## Mus musculus Mblac2 Acyl-coenzyme A thioesterase MBLAC2 [Q8BL86]

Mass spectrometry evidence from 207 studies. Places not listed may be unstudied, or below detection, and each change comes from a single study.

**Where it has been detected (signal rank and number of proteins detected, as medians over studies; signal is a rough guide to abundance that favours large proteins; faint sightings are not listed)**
  pelvis | #730 of 6100 (1 study)
  hippocampal graft (Homo sapiens with Mus musculus) | #870 of 7600 (1 study)
  brainstem | #1200 of 5000 (2 studies, 1100 to 1200)
  primary neurons | #1700 of 9200 (1 study)
  hippocampal neurons | #1700 of 7300 (2 studies, 1300 to 2100)
  nucleus accumbens | #1500 of 5400 (1 study)
  subcutaneous adipose tissue | #2100 of 8700 (1 study)
  NSC-34 cells | #1800 of 6300 (1 study)
  hypothalamus | #1800 of 6300 (5 studies, 850 to 2200)
  visceral adipose tissue | #2300 of 8700 (1 study)
  Neuro-2a cells | #2200 of 6900 (3 studies, 1700 to 3900)
  corpus callosum | #1900 of 5100 (2 studies, 1700 to 2100)
  dentate gyrus | #1700 of 3800 (2 studies, 1500 to 1800)
  cortical cultures (Mus musculus with Human alphaherpesvirus 1) | #1800 of 4100 (1 study)
  lens fiber cells | #1300 of 2300 (1 study)
  brain | #2200 of 5900 (30 studies, middle half 1800 to 2600)
  hippocampus | #2100 of 4900 (30 studies, middle half 1700 to 2500)
  pancreatic islets | #2500 of 7200 (4 studies, 2000 to 3200)
  cerebral cortex | #2300 of 5600 (12 studies, middle half 2000 to 2700)
  cardiomyocytes | #2300 of 5500 (1 study)
  thalamus | #3000 of 8800 (1 study)
  cortico-hippocampal neurons | #2000 of 3800 (1 study)
  prefrontal cortex | #2400 of 5600 (4 studies, 2200 to 2900)
  cultured hippocampal neurons | #2200 of 4400 (1 study)
  cortical cultures | #2100 of 4200 (1 study)
  retina | #2900 of 7300 (3 studies, 2900 to 3600)
  spinal cord | #2000 of 3300 (3 studies, 1200 to 2100)
  brown adipose tissue | #2700 of 6000 (5 studies, 1500 to 2800)
  circle of Willis | #2300 of 4000 (1 study)
  sciatic nerve | #3000 of 6700 (4 studies, 2900 to 3400)
  striatum | #2900 of 6100 (6 studies, 2600 to 3800)
  fetal liver HSPCs | #2300 of 3800 (1 study)
  cortical astrocytes | #3100 of 6500 (1 study)
  liver | #3200 of 7200 (17 studies, middle half 1600 to 4200)
  quadriceps muscle | #2400 of 4000 (1 study)
  cortical neurons | #2700 of 4900 (7 studies, 1500 to 3100)
  mixed forebrain culture | #2200 of 3300 (1 study)
  cerebellum | #3100 of 6600 (5 studies, 2700 to 4200)
  cortex | #3000 of 5400 (2 studies, 2900 to 3000)
  brain endothelial cells | #3400 of 7200 (1 study)
  frontal cortex | #3000 of 5400 (2 studies, 2200 to 3900)
  dorsal root ganglion | #3600 of 7900 (3 studies, 3500 to 3700)
  astrocytes | #3500 of 6800 (2 studies, 2700 to 4300)
  adipose tissue | #3400 of 6500 (1 study)
  nucleus pulposus | #2800 of 4300 (1 study)
  cortical neurons (Mus musculus with West Nile virus) | #3000 of 4800 (1 study)
  thoracic aorta | #4000 of 7900 (1 study)
  gonadal white adipocytes | #3900 of 7600 (1 study)
  neural retina | #3600 of 6200 (2 studies, 3400 to 3700)
  forebrain | #3900 of 7600 (1 study)
  heart left ventricle | #3300 of 5100 (2 studies, 3200 to 3400)
  CD8+ T cells | #3700 of 6500 (1 study)
  hepatocytes | #3900 of 7100 (2 studies, 3800 to 4000)
  pancreas | #4200 of 7900 (1 study)
  microglia | #3900 of 6800 (4 studies, 3700 to 4700)
  left ventricle | #3400 of 5000 (2 studies, 3000 to 3800)
  N9 microglia | #3900 of 6300 (1 study)
  kidney glomerulus | #4700 of 8800 (1 study)
  round spermatids | #4200 of 7000 (1 study)
  kidney | #4400 of 7400 (5 studies, 3400 to 4600)
  subcutaneous white adipose tissue | #4200 of 6900 (2 studies, 3400 to 5000)
  bone marrow-derived macrophages | #4500 of 7200 (2 studies, 3500 to 5400)
  epididymal white adipose tissue | #4400 of 6700 (2 studies, 4200 to 4600)
  splenic red pulp macrophages | #4300 of 6400 (1 study)
  mast cells | #4500 of 6600 (1 study)
  spinal cord macrophages | #5100 of 8400 (1 study)
  ovary | #4700 of 6900 (2 studies, 4100 to 5300)
  CD4+ T cells | #4800 of 7100 (1 study)
  glomerulus | #5000 of 7400 (2 studies, 4400 to 5700)
  fibroblasts | #5300 of 7900 (1 study)
  hepatoma cells | #5500 of 8600 (1 study)
  glomeruli | #6000 of 9700 (1 study)
  embryonic fibroblasts | #5900 of 8800 (1 study)
  lung | #6600 of 9700 (1 study)

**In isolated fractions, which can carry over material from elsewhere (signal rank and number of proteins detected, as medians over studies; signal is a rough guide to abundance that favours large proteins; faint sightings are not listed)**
  brain, extracellular vesicles | #340 of 3700 (1 study)
  cerebral cortex, synaptosomes | #1300 of 8100 (1 study)
  hippocampus, synaptosomes | #1200 of 5000 (3 studies, 1100 to 1300)
  brain, membranes | #1200 of 4600 (1 study)
  brain and spinal cord, myelin | #1300 of 4400 (1 study)
  cerebral cortex, synaptoneurosomes | #2000 of 8600 (1 study)
  cortical neuron soma, soma | #1700 of 5800 (1 study)
  hippocampus, cytosol | #2100 of 7800 (1 study)
  cerebral cortex, cytosol | #2300 of 8200 (1 study)

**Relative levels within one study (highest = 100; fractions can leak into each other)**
  brain 100, kidney 23, liver 21
  brain 100, liver 49, kidney 42
  brain 100, stomach 28
  dorsal spinal cord 100, sciatic nerve 56, dorsal root ganglion 38, paw skin 6
  fractions of 4T1 cells: motile vesicles 100, 2800 g pellet 96, large extracellular vesicles 49, blebbisomes 46, down to small extracellular vesicles 26

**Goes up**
  FOXK1 overexpression vs empty vector, non-stimulated [primary CD4+ T cells from mice transduced with a Foxk1 vector vs primary CD4+ T cells from mice transduced with an empty vector]: 1.7× (n=4)
  6-AN/Cys@ZIF-8 (24 h) vs untreated [mouse Hepa1-6 hepatoma cells]: 1.6× (n=4)
  4 weeks vs 1 week of age [liver of C57BL/6J mice]: 1.6× (n=10)
  hepatocyte-specific Atg7 knockout vs control [cytoplasmic fraction of livers from 3-month-old C57BL/6 mice]: 2.2×
  Ndufs4 knockout vs non-targeting control [allograft tumors of mouse melanoma cells grown in C57BL/6 mice]: 1.3× (n=4)
  E15.5 vs E14 [neocortex lysate of CD-1 mice]: 3.4× (n=3)
  P0 vs E17 [neocortex lysate of CD-1 mice]: 2× (n=3)
  cold (5 °C) vs thermoneutral (30 °C), 3 weeks [subcutaneous white adipose tissue of male C57BL/6J mice]: 1.9× (n=5)

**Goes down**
  activated vs naive [primary B cells from mouse lymph nodes]: quantified only in Naive (n=3)
  LPS (10 ng/ml, 24 h) vs untreated [bone marrow-derived macrophages differentiated in vitro with M-CSF from C57BL/6J mice]: 1.7× (n=4)
  germline Ucp1 knockout vs wild type [brown adipose tissue of adult mice]: 1.3× (n=8)
  high-fat diet vs normal chow diet [interscapular brown adipose tissue of mice]: 1.7× (n=4)
  Emc3 knockout vs floxed control [brown adipose tissue of mice]: 2.1× (n=3)
  wild-type C. rodentium-attached cells (6 dpi) vs uninfected [EpCAM+ colonic epithelial cells sorted from distal colon of C57BL/6 mice]: 1.5× (n=3)
  Rbm20 R636Q knock-in vs wild type [NP-40 soluble fraction of left ventricles of 14-17 week old mice]: 1.5× (n=6)
  LPS (24 h) vs untreated, in wild type cells [immortalized adult-derived mouse microglial (IMG) cells]: 1.6× (n=3)
  liver-specific Uox knockout vs control [kidney of mice with hepatocyte-specific Uox deletion and control mice]: 1.6× (n=6)
  polypharmacy vs control, old males [left ventricle of old male C57BL/6JArc mice]: 1.7× (n=7)
  C26 tumour-bearing cachexia vs PBS control, both vehicle-treated [liver of adult male CD2F1 mice]: 1.9× (n=4)
  spared nerve injury vs sham surgery, 14 days after [sciatic nerve of 4-week-old male mice]: 1.6× (n=6)

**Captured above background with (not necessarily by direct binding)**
  UV cross-linked vs non-cross-linked, wild type [RNA-bound peptides from brain cells of 12-week-old wild-type and R6/2 Huntington's disease model mice]: 5.1× (n=5)

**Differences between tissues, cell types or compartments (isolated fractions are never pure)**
  MoVes vs small EVs [extracellular vesicles from mouse 4T1 breast cancer cells]: 4.3× higher (n=3)
  MoVes vs large EVs [extracellular vesicles from mouse 4T1 breast cancer cells]: 1.8× higher (n=3)
  brain capillary fraction vs whole brain lysate [Mus musculus]: 4.2× lower (n=4)
  isolated brain endothelial cells vs full brain tissue [Mus musculus]: 5.3× lower (n=4)
  cerebellum vs hippocampus, males [Mus musculus synaptic membranes]: 1.6× higher (n=4)
  dorsal spinal cord vs dorsal root ganglia [Mus musculus]: 2.6× higher (n=6)
  kidney vs brain [Mus musculus]: 4.4× lower (n=2)
  kidney vs brain [Mus musculus]: 2.4× lower (n=2)
  kidney vs liver, ZT4 [Mus musculus nuclear extract]: 2.7× lower (n=3)
  kidney vs liver, ZT10 [Mus musculus nuclear extract]: 1.6× lower (n=3)
  liver vs brain [Mus musculus]: 4.7× lower (n=2)
  liver vs brain [Mus musculus]: 2.1× lower (n=2)